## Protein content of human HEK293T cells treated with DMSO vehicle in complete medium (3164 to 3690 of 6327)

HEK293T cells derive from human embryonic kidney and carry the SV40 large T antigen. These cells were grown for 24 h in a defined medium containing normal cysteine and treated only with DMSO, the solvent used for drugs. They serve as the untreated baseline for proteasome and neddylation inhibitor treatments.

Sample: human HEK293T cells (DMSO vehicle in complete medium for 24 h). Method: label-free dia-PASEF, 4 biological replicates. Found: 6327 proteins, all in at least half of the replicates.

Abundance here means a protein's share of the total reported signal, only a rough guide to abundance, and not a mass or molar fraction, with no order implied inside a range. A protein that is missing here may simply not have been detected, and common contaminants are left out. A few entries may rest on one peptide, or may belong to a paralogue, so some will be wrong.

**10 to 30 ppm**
- ABCF3
- ACAP2
- ACBD5
- ACTL6A
- ADAM9
- ADSL
- AFF1
- AFF3
- AGRN
- AIFM1
- AKAP11
- AKAP17A
- AKIRIN2
- ALDH2
- ALDH7A1
- ALG13
- ALKBH2
- ANKRD10
- AP1AR
- AP1M1
- AP3D1
- APIP
- APMAP
- APOO
- ARFIP2
- ARHGAP19
- ARHGAP29
- ARHGEF1
- ARHGEF26
- ARL2BP
- ARL8B
- ARMC6
- ARPC2
- ARPC4
- ARPC5
- ASPH
- ATAD2B
- ATP1B1
- ATP2A2
- ATP2B4
- ATP6V1A
- ATP6V1B2
- ATXN7L2
- ATXN7L3
- AUNIP
- AZI2
- BCAR1
- BCAS3
- BCAT1
- BLMH
- BLOC1S4
- BLVRB
- BMP2K
- BRAT1
- BRD7
- BRF1
- BRIP1
- BROX
- C11orf54
- C14orf119
- CABLES1
- CACUL1
- CAMK2D
- CAPZA2
- CARM1
- CASKIN2
- CAT
- CBX4
- CCDC47
- CCDC8
- CCNA2
- CCNB1
- CD151
- CD302
- CD40
- CD9
- CDC42BPB
- CDK13
- CDK9
- CDPF1
- CENPT
- CEP192
- CEP290
- CERT1
- CFAP418
- CHMP1B
- CHMP4C
- CHTF18
- CLIP2
- CLPX
- CLUH
- CMSS1
- CNOT1
- COBL
- COLGALT1
- COMMD3
- COPA
- COPB1
- COPG1
- COPS2
- COPS7A
- COTL1
- COX7C
- CPNE1
- CPOX
- CPVL
- CRABP2
- CRACD
- CREM
- CRIP2
- CSTF1
- CSTF3
- CTNNB1
- CUL1
- CUL3
- CYC1
- CYRIB
- DAB2IP
- DBNDD1
- DBR1
- DCAF1
- DCP1B
- DDHD1
- DDX39A
- DENND4A
- DERL1
- DIABLO
- DMD
- DNAAF5
- DNAJB12
- DNAJB4
- DNAJC21
- DOT1L
- DRG1
- DUSP3
- E4F1
- ECHDC1
- ECI2
- EIF3C
- ELAC2
- ELF1
- ELL
- ELP1
- EP400P1
- EPDR1
- ERCC1
- ERF
- ERRFI1
- ESCO2
- ETAA1
- FAIM
- FAM161A
- FAM171A2
- FAM177A1
- FAM53C
- FBRS
- FBXL19
- FBXO5
- FERMT2
- FLOT1
- FLOT2
- FLVCR1
- FNBP1L
- FOXP2
- FOXP4
- FRG1
- FTH1
- GCLM
- GIGYF1
- GIT1
- GLA
- GLMN
- GLS
- GNB1
- GNL2
- GNL3L
- GOLIM4
- GON4L
- GPN1
- GPR50
- GPSM1
- GRB10
- GRHPR
- GTF2E1
- GTF2E2
- GZF1
- HAUS7
- HEXA
- HEXB
- HJURP
- HLA-A
- HLTF
- HMBOX1
- HMOX2
- HOOK1
- HOXB8
- HOXC10
- HPF1
- HSCB
- HSPBP1
- ICE1
- ID4
- IFT46
- IMMT
- INF2
- ING1
- ING4
- INO80B
- INTS3
- IPO4
- IPO8
- IQSEC1
- IREB2
- IRF3
- IRS2
- ISG20L2
- ISOC1
- ITCH
- ITSN2
- KCTD17
- KHDC4
- KIAA1217
- KIF1C
- KIF22
- KIF2A
- KIF5A
- KIF7
- KIZ
- KLF13
- KLF16
- KLF3
- KMT2B
- LAMB1
- LATS1
- LCORL
- LIN9
- LMOD1
- LNPEP
- LRCH2
- LRCH3
- LTBP1
- LTO1
- LYPLA1
- MACIR
- MACROD1
- MAK16
- MAP2K7
- MAP3K4
- MAPK3
- MAPK7
- MCM10
- MCRIP2
- MCTS1
- MDN1
- MECOM
- METTL14
- METTL2A
- MFF
- Mgu
- MINK1
- MLXIP
- MPST
- MPZL1
- MRPL55
- MRPS16
- MRPS35
- MSH2
- MTHFD1L
- MTMR3
- MVB12A
- MYG1
- MYH14
- MYO1E
- MYO9A
- N4BP1
- NAPA
- NCAPD3
- NCAPH2
- NCBP1
- NCKAP5L
- NCOA7
- NCSTN
- NDC80
- NDUFA3
- NECAP1
- NECTIN1
- NEDD1
- NFATC3
- NFIC
- NFKBIB
- NFRKB
- NHSL2
- NIBAN2
- NIP7
- NISCH
- NKIRAS2
- NMD3
- NOL10
- NOP10
- NOTCH3
- NPAT
- NPC1
- NPTN
- NSD3
- NT5C
- NUDCD3
- NUDT10
- NUP160
- NUP205
- NUP35
- NVL
- NXF1
- OGA
- OSBP
- OSBPL11
- OSGEP
- P4HA1
- P4HA2
- PACSIN3
- PAPOLG
- PARD6B
- PAX6
- PBX1
- PBXIP1
- PCYOX1
- PDHB
- PDHX
- PDZD8
- PELO
- PFKP
- PGAM5
- PGM3
- PHF13
- PHF2
- PI4KB
- PIK3C2A
- PLA2G12A
- PLCH1
- PLEKHG3
- PMM2
- PMS2CL
- PNKD
- PNO1
- PODXL
- POLA1
- POLR3D
- POTEB/POTEB2/POTEA/…
- PPDPF
- PPIP5K2
- PPM1F
- PPP2R5D
- PPP3CA
- PPWD1
- PRDM16
- PRDM2
- PRNP
- PROSER1
- PRPF38A
- PRR36
- PSMC3IP
- PSMD7
- PSMD8
- PSMG1
- PSPH
- PTBP2
- PTCD3
- PVALB
- PXK
- PYCR1
- PYURF
- QARS1
- R3HDM1
- RAB35
- RABGAP1
- RABGGTB
- RACGAP1
- RAD50
- RAP1A
- RASSF7
- RB1
- RBBP8
- RCOR1
- REPIN1
- RFC4
- RFX7
- RGCC
- RHOXF1P3
- RIPK2
- RLF
- RLIG1
- RLIM
- RNF10
- RNF34
- ROCK1
- ROCK2
- RPS6KB1
- RPS6KC1
- RREB1
- RTN1
- SAP130
- SASH1
- SATB2
- SCARB1
- SCML2
- SDC1
- SDCCAG8
- SEC22B
- SEC23A
- SECISBP2L
- SENP6
- SF3B6
- SFT2D3
- SH3D19
- SH3PXD2A
- SHC1
- SHROOM3
- SIPA1L1
- SIRT1
- SKIC2
- SLC25A24
- SLIT2
- SMARCAL1
- SMG1
- SMG7
- SMU1
- SNX27
- SNX33
- SNX6
- SORBS1
- SORD
- SOX12
- SOX9
- SPICE1
- SRBD1
- SREK1
- SRP54
- SRPK1
- SS18L1
- SSH2
- SSR3
- STK10
- STMN3
- SUCLG2
- SUPV3L1
- SVIL
- SVIP
- SWAP70
- TAB3
- TANC2
- TASOR
- TBX3
- TCF3
- TDRD3
- TENT4B
- TEPSIN
- TET2
- THOC1
- TICRR
- TIMELESS
- TIMM10B
- TIMP2
- TM9SF2
- TMED8
- TMEM109
- TMEM184C
- TMEM192
- TMEM214
- TMEM237
- TNIK
- TNIP2
- TOPBP1
- TPM2
- TPPP
- TRIM44
- TSNAX
- TTC33
- TTF2
- TTK
- TUT7
- TWF1
- TWF2
- TYMS
- UBA3
- UBE2D1/UBE2D4
- UBE2E2
- UBE2F
- UBE2R2
- UBN1
- UGGT1
- UQCC3
- UQCR10
- UQCRC1
- USP15
- USP16
- USP34
- USP39
- USP7
- UTP18
- VIPAS39
- VPS26A
- VPS4A
- VRK1
- VTI1B
- WDR1
- WDR12
- XPNPEP1
- XPO5
- XRCC1
- XRN1
- YOD1
- ZBTB10
- ZC3HC1
- ZFYVE9
- ZHX2
- ZKSCAN4
- ZMIZ2
- ZNF268
- ZNF362
- ZNF507
- ZNF587B
- ZNF595
- ZNF622
- ZNF639
- ZNF655
- ZNF687
- ZNHIT1
- ZNHIT2